Title: Replicative DNA helicase (MSMEG_6892), Mycolicibacterium smegmatis [A0R7F4]

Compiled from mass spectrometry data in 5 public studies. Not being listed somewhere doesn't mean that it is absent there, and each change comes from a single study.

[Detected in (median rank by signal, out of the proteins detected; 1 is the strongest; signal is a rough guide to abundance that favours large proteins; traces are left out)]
- cultured cells  #1200 of 3600 (5 studies, 1000 to 1800)

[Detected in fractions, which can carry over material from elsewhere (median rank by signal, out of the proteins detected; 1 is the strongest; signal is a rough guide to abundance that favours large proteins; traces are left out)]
- cultured cells, ribosomes  #340 of 3100 (1 study)

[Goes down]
- heat shock 45 °C for 3 h vs 37 °C, wild type, in Mycolicibacterium smegmatis MC2 155 cultures grown in 7H9 medium: 1.6-fold (n=3)